**Proteome of human induced pluripotent stem cells from a control line with wild-type PRPF31 (1 to 404 of 7685)**

These are whole-cell protein extracts of human induced pluripotent stem cells from a control line that carries two normal copies of PRPF31. PRPF31 is a core component of the spliceosome's tri-snRNP, and heterozygous mutations in it are the most common splicing-factor cause of autosomal dominant retinitis pigmentosa. This line served as the healthy reference for a patient line carrying an intronic PRPF31 variant that creates a cryptic splice site.

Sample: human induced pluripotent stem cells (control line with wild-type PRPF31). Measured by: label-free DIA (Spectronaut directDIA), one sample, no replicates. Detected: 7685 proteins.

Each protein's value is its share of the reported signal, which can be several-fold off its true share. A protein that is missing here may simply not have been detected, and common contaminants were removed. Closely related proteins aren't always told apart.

| rank | symbol | share (%) |
| --- | --- | --- |
| 1 | H4C1 | 3.2 |
| 2 | ACTG1 | 3 |
| 3 | EEF1A1 | 2.1 |
| 4 | H2BC21 | 1.9 |
| 5 | H2AC20/H2AC18 | 1.5 |
| 6 | H2BC14 | 1.3 |
| 7 | TUBA1B | 1 |
| 8 | TUBB4B | 0.99 |
| 9 | HSP90AB1 | 0.86 |
| 10 | PPIA | 0.69 |
| 11 | PRDX1 | 0.63 |
| 12 | GAPDH | 0.61 |
| 13 | NPM1 | 0.52 |
| 14 | HSPA8 | 0.52 |
| 15 | PFN1 | 0.49 |
| 16 | HSPA2 | 0.49 |
| 17 | LDHB | 0.48 |
| 18 | HSPE1 | 0.48 |
| 19 | YWHAB | 0.47 |
| 20 | HNRNPA2B1 | 0.46 |
| 21 | H1-3 | 0.46 |
| 22 | HNRNPA1 | 0.46 |
| 23 | NCL | 0.44 |
| 24 | SLC25A6 | 0.42 |
| 25 | EIF4A1 | 0.37 |
| 26 | TUBB | 0.35 |
| 27 | H1-5 | 0.34 |
| 28 | RAN | 0.33 |
| 29 | HSP90AA1 | 0.33 |
| 30 | PHGDH | 0.32 |
| 31 | RPS18 | 0.32 |
| 32 | YWHAE | 0.32 |
| 33 | EEF2 | 0.32 |
| 34 | RPS27A | 0.32 |
| 35 | PDIA3 | 0.32 |
| 36 | PKM | 0.31 |
| 37 | NONO | 0.31 |
| 38 | RPS4X | 0.31 |
| 39 | RPL27A | 0.3 |
| 40 | HSPD1 | 0.3 |
| 41 | HNRNPK | 0.3 |
| 42 | TPM2 | 0.29 |
| 43 | PRDX6 | 0.29 |
| 44 | RPS25 | 0.29 |
| 45 | UCHL1 | 0.29 |
| 46 | DDX5 | 0.28 |
| 47 | RPL4 | 0.28 |
| 48 | RPS16 | 0.28 |
| 49 | RPS9 | 0.28 |
| 50 | HSP90B1 | 0.27 |
| 51 | HSPA5 | 0.27 |
| 52 | SET | 0.27 |
| 53 | TKT | 0.26 |
| 54 | HNRNPU | 0.26 |
| 55 | RPS3 | 0.26 |
| 56 | YWHAZ | 0.25 |
| 57 | RPS13 | 0.25 |
| 58 | RACK1 | 0.25 |
| 59 | HNRNPA3 | 0.24 |
| 60 | CFL1 | 0.24 |
| 61 | RPSA | 0.24 |
| 62 | RPS3A | 0.24 |
| 63 | RPL6 | 0.24 |
| 64 | RPL7 | 0.23 |
| 65 | ALDOA | 0.23 |
| 66 | PCBP2 | 0.23 |
| 67 | PABPC1 | 0.22 |
| 68 | RPL7A | 0.22 |
| 69 | HNRNPC | 0.21 |
| 70 | RPL8 | 0.21 |
| 71 | HNRNPDL | 0.21 |
| 72 | FASN | 0.21 |
| 73 | TPI1 | 0.21 |
| 74 | RPS21 | 0.21 |
| 75 | RPS20 | 0.21 |
| 76 | PTBP1 | 0.2 |
| 77 | TPM3 | 0.2 |
| 78 | TAF15 | 0.2 |
| 79 | MIF | 0.2 |
| 80 | EFTUD2 | 0.19 |
| 81 | NASP | 0.19 |
| 82 | RPL13 | 0.19 |
| 83 | RPL36 | 0.19 |
| 84 | RPS12 | 0.19 |
| 85 | RPS19 | 0.19 |
| 86 | FAU | 0.19 |
| 87 | PPIB | 0.19 |
| 88 | PGRMC1 | 0.19 |
| 89 | RPLP2 | 0.18 |
| 90 | ATP5F1A | 0.18 |
| 91 | RPL18 | 0.18 |
| 92 | RPS11 | 0.18 |
| 93 | HNRNPM | 0.18 |
| 94 | EEF1G | 0.18 |
| 95 | ACTN1 | 0.17 |
| 96 | RPL27 | 0.17 |
| 97 | ENO1 | 0.17 |
| 98 | HNRNPD | 0.17 |
| 99 | RPL10A | 0.17 |
| 100 | RPL24 | 0.17 |
| 101 | AHCY | 0.17 |
| 102 | RPL10 | 0.17 |
| 103 | ATP5F1B | 0.16 |
| 104 | RPS2 | 0.16 |
| 105 | KPNA2 | 0.16 |
| 106 | RPS14 | 0.16 |
| 107 | DDX3Y | 0.16 |
| 108 | CCT8 | 0.15 |
| 109 | RPS10 | 0.15 |
| 110 | YWHAQ | 0.15 |
| 111 | ANXA5 | 0.15 |
| 112 | NME2 | 0.15 |
| 113 | TRIM28 | 0.15 |
| 114 | RPS6 | 0.15 |
| 115 | KRT8 | 0.15 |
| 116 | HMGCS1 | 0.15 |
| 117 | PGK1 | 0.14 |
| 118 | RDX | 0.14 |
| 119 | PGD | 0.14 |
| 120 | GDI2 | 0.14 |
| 121 | MDH2 | 0.14 |
| 122 | UBE2N | 0.14 |
| 123 | RPS29 | 0.14 |
| 124 | DDX39B | 0.14 |
| 125 | XRCC5 | 0.14 |
| 126 | FLNA | 0.14 |
| 127 | EIF5A | 0.14 |
| 128 | KRT18 | 0.14 |
| 129 | DHX9 | 0.14 |
| 130 | RPLP0 | 0.14 |
| 131 | SFPQ | 0.14 |
| 132 | PRDX2 | 0.14 |
| 133 | RCC2 | 0.14 |
| 134 | PCBP1 | 0.13 |
| 135 | RPL23 | 0.13 |
| 136 | RPL14 | 0.13 |
| 137 | RPL15 | 0.13 |
| 138 | RPL31 | 0.13 |
| 139 | RPS17 | 0.13 |
| 140 | SRSF1 | 0.13 |
| 141 | XRCC6 | 0.13 |
| 142 | CLIC1 | 0.13 |
| 143 | VCP | 0.13 |
| 144 | HMGB3 | 0.13 |
| 145 | HNRNPH1 | 0.13 |
| 146 | PAICS | 0.13 |
| 147 | STIP1 | 0.13 |
| 148 | HSPA9 | 0.13 |
| 149 | RPL22 | 0.13 |
| 150 | RPL30 | 0.12 |
| 151 | VCL | 0.12 |
| 152 | H2AZ1/H2AZ2 | 0.12 |
| 153 | PEBP1 | 0.12 |
| 154 | RPL35A | 0.12 |
| 155 | PSAT1 | 0.12 |
| 156 | TBCA | 0.12 |
| 157 | RPS15A | 0.12 |
| 158 | RPS28 | 0.12 |
| 159 | PGAM1 | 0.12 |
| 160 | MYL6 | 0.12 |
| 161 | FABP5 | 0.11 |
| 162 | RPS8 | 0.11 |
| 163 | MDH1 | 0.11 |
| 164 | GOT2 | 0.11 |
| 165 | RPL12 | 0.11 |
| 166 | RPL23A | 0.11 |
| 167 | PODXL | 0.11 |
| 168 | RPL17 | 0.11 |
| 169 | SLC2A1 | 0.11 |
| 170 | RPL5 | 0.11 |
| 171 | SYNCRIP | 0.11 |
| 172 | CCT3 | 0.11 |
| 173 | RPL11 | 0.11 |
| 174 | ARF1 | 0.11 |
| 175 | ACLY | 0.11 |
| 176 | SERPINH1 | 0.11 |
| 177 | SHMT2 | 0.11 |
| 178 | DPYSL2 | 0.11 |
| 179 | FSCN1 | 0.11 |
| 180 | HSPA1A/HSPA1B | 0.1 |
| 181 | TCP1 | 0.1 |
| 182 | TXN | 0.1 |
| 183 | HNRNPL | 0.1 |
| 184 | CCT2 | 0.1 |
| 185 | HSPA4 | 0.1 |
| 186 | EEF1D | 0.1 |
| 187 | MYH10 | 0.1 |
| 188 | RPL26 | 0.1 |
| 189 | RPS5 | 0.1 |
| 190 | SRSF2 | 0.1 |
| 191 | PCNA | 0.1 |
| 192 | SRSF7 | 0.099 |
| 193 | TUBB2A | 0.099 |
| 194 | PHB2 | 0.098 |
| 195 | RPL3 | 0.097 |
| 196 | RPL35 | 0.097 |
| 197 | MYL9 | 0.096 |
| 198 | SRSF6 | 0.096 |
| 199 | PHB1 | 0.096 |
| 200 | TARS1 | 0.096 |
| 201 | PRKCSH | 0.095 |
| 202 | RPL9 | 0.095 |
| 203 | CCT7 | 0.095 |
| 204 | SNRPD3 | 0.094 |
| 205 | FUBP1 | 0.094 |
| 206 | BANF1 | 0.094 |
| 207 | RPL28 | 0.092 |
| 208 | CANX | 0.092 |
| 209 | PDIA6 | 0.092 |
| 210 | KHSRP | 0.092 |
| 211 | PRMT1 | 0.091 |
| 212 | ACAT2 | 0.091 |
| 213 | CLTC | 0.09 |
| 214 | SSB | 0.09 |
| 215 | IDH1 | 0.09 |
| 216 | RPL34 | 0.09 |
| 217 | SRP9 | 0.09 |
| 218 | RPL38 | 0.09 |
| 219 | SRSF3 | 0.09 |
| 220 | PARK7 | 0.089 |
| 221 | LDHA | 0.089 |
| 222 | TMSB4X | 0.089 |
| 223 | UBE2V1 | 0.088 |
| 224 | ILF2 | 0.088 |
| 225 | ATIC | 0.087 |
| 226 | DDX21 | 0.087 |
| 227 | PTBP2 | 0.087 |
| 228 | KRT19 | 0.086 |
| 229 | TUFM | 0.086 |
| 230 | CNDP2 | 0.086 |
| 231 | CCT4 | 0.086 |
| 232 | EEF1B2 | 0.085 |
| 233 | PARP1 | 0.085 |
| 234 | UGP2 | 0.085 |
| 235 | PTGES3 | 0.085 |
| 236 | VDAC2 | 0.084 |
| 237 | VDAC1 | 0.084 |
| 238 | KPNB1 | 0.084 |
| 239 | IMPDH2 | 0.083 |
| 240 | RPL32 | 0.083 |
| 241 | CCT5 | 0.082 |
| 242 | CCT6A | 0.082 |
| 243 | NAP1L4 | 0.082 |
| 244 | NACA | 0.082 |
| 245 | EZR | 0.081 |
| 246 | RAB11B | 0.081 |
| 247 | MYH9 | 0.08 |
| 248 | RPL21 | 0.08 |
| 249 | GSTP1 | 0.079 |
| 250 | RPL18A | 0.079 |
| 251 | DBN1 | 0.079 |
| 252 | RBBP7 | 0.078 |
| 253 | GPI | 0.078 |
| 254 | CSE1L | 0.078 |
| 255 | SUB1 | 0.078 |
| 256 | BSG | 0.078 |
| 257 | RPL36A | 0.078 |
| 258 | APEX1 | 0.078 |
| 259 | PPP2R1A | 0.078 |
| 260 | YWHAG | 0.077 |
| 261 | LRPPRC | 0.077 |
| 262 | CALR | 0.077 |
| 263 | DNMT3B | 0.077 |
| 264 | MGST1 | 0.076 |
| 265 | ILF3 | 0.076 |
| 266 | HNRNPAB | 0.075 |
| 267 | IPO5 | 0.075 |
| 268 | DDOST | 0.075 |
| 269 | CNN2 | 0.075 |
| 270 | KHDRBS1 | 0.075 |
| 271 | SNRPD2 | 0.075 |
| 272 | FLNB | 0.074 |
| 273 | LIN28A | 0.074 |
| 274 | LRRC59 | 0.073 |
| 275 | G3BP1 | 0.073 |
| 276 | FDFT1 | 0.073 |
| 277 | MYL12B/MYL12A | 0.073 |
| 278 | VIM | 0.073 |
| 279 | PSMB6 | 0.072 |
| 280 | MCM5 | 0.071 |
| 281 | PSMA7 | 0.071 |
| 282 | DHCR24 | 0.071 |
| 283 | LMNB1 | 0.07 |
| 284 | ST13 | 0.07 |
| 285 | DPYSL3 | 0.07 |
| 286 | RPL19 | 0.07 |
| 287 | PA2G4 | 0.07 |
| 288 | WDR1 | 0.069 |
| 289 | ADH5 | 0.069 |
| 290 | CACYBP | 0.069 |
| 291 | TOP2A | 0.069 |
| 292 | MSN | 0.069 |
| 293 | AASS | 0.069 |
| 294 | RPS27L | 0.068 |
| 295 | SNRPB | 0.068 |
| 296 | MCM2 | 0.068 |
| 297 | DDX17 | 0.067 |
| 298 | UBA1 | 0.067 |
| 299 | YWHAH | 0.067 |
| 300 | RPS27 | 0.067 |
| 301 | SERBP1 | 0.067 |
| 302 | MCM3 | 0.067 |
| 303 | ERP29 | 0.067 |
| 304 | SND1 | 0.066 |
| 305 | PDIA4 | 0.066 |
| 306 | PSMB2 | 0.066 |
| 307 | P4HB | 0.066 |
| 308 | ABRACL | 0.066 |
| 309 | G3BP2 | 0.065 |
| 310 | RUVBL2 | 0.064 |
| 311 | STMN1 | 0.064 |
| 312 | TPM4 | 0.064 |
| 313 | ERH | 0.064 |
| 314 | NME1 | 0.063 |
| 315 | SNRPD1 | 0.062 |
| 316 | COX4I1 | 0.062 |
| 317 | FKBP4 | 0.062 |
| 318 | ARF4 | 0.061 |
| 319 | SNRPE | 0.061 |
| 320 | MCM7 | 0.061 |
| 321 | PPP2CA | 0.061 |
| 322 | PSMA5 | 0.06 |
| 323 | PPP1CA | 0.06 |
| 324 | RTN4 | 0.059 |
| 325 | RAB5A | 0.059 |
| 326 | IGF2BP1 | 0.059 |
| 327 | MATR3 | 0.058 |
| 328 | CLTA | 0.058 |
| 329 | CKB | 0.058 |
| 330 | SARNP | 0.058 |
| 331 | MACROH2A1 | 0.057 |
| 332 | PLS3 | 0.057 |
| 333 | GLO1 | 0.057 |
| 334 | EIF4A3 | 0.057 |
| 335 | DDX3X | 0.057 |
| 336 | RAB7A | 0.057 |
| 337 | NAP1L1 | 0.057 |
| 338 | CTSD | 0.056 |
| 339 | MTHFD1 | 0.056 |
| 340 | RBBP4 | 0.055 |
| 341 | NUDC | 0.055 |
| 342 | PSME3 | 0.054 |
| 343 | RPN1 | 0.054 |
| 344 | HSD17B4 | 0.054 |
| 345 | PSIP1 | 0.054 |
| 346 | U2AF2 | 0.054 |
| 347 | GMPS | 0.053 |
| 348 | ANGPTL1 | 0.053 |
| 349 | DEK | 0.053 |
| 350 | RANBP1 | 0.053 |
| 351 | RAB3D | 0.053 |
| 352 | TALDO1 | 0.053 |
| 353 | PABPC4 | 0.052 |
| 354 | FKBP3 | 0.052 |
| 355 | CBX3 | 0.052 |
| 356 | TPM1 | 0.052 |
| 357 | CALM1/CALM2/CALM3 | 0.051 |
| 358 | EIF3CL/EIF3C | 0.051 |
| 359 | PSMA3 | 0.051 |
| 360 | SF3B1 | 0.051 |
| 361 | RHOC | 0.051 |
| 362 | HNRNPR | 0.051 |
| 363 | ENO3 | 0.051 |
| 364 | MAT2A | 0.05 |
| 365 | ANP32A | 0.05 |
| 366 | SLC25A3 | 0.05 |
| 367 | ARPC4 | 0.05 |
| 368 | CSTB | 0.05 |
| 369 | TUBA1C | 0.05 |
| 370 | SEPHS1 | 0.05 |
| 371 | YES1 | 0.05 |
| 372 | UBE2I | 0.05 |
| 373 | VAT1 | 0.05 |
| 374 | HNRNPH3 | 0.049 |
| 375 | EIF3F | 0.049 |
| 376 | GART | 0.049 |
| 377 | PRPF19 | 0.049 |
| 378 | FDPS | 0.049 |
| 379 | CBS | 0.049 |
| 380 | YARS1 | 0.049 |
| 381 | SSBP1 | 0.049 |
| 382 | TPT1 | 0.049 |
| 383 | RPN2 | 0.049 |
| 384 | DARS1 | 0.048 |
| 385 | FBL | 0.048 |
| 386 | SNRNP70 | 0.048 |
| 387 | ASNS | 0.048 |
| 388 | H3-3A | 0.048 |
| 389 | AARS1 | 0.048 |
| 390 | PRDX4 | 0.048 |
| 391 | EIF4G1 | 0.048 |
| 392 | CAND1 | 0.048 |
| 393 | GTF2I | 0.047 |
| 394 | MCM6 | 0.047 |
| 395 | SLC3A2 | 0.047 |
| 396 | MARS1 | 0.047 |
| 397 | RAD23B | 0.047 |
| 398 | TMPO | 0.046 |
| 399 | SMARCA1 | 0.046 |
| 400 | L1TD1 | 0.046 |
| 401 | PSMA1 | 0.046 |
| 402 | HK1 | 0.046 |
| 403 | PSMA2 | 0.046 |
| 404 | ATP1A3 | 0.046 |

Histones, actin, tubulins, translation elongation factors and chaperones such as HSP90 and HSC70 lead the list, as expected for rapidly dividing cells. Serine-synthesis enzyme PHGDH ranks high, in keeping with the metabolic profile of pluripotent stem cells.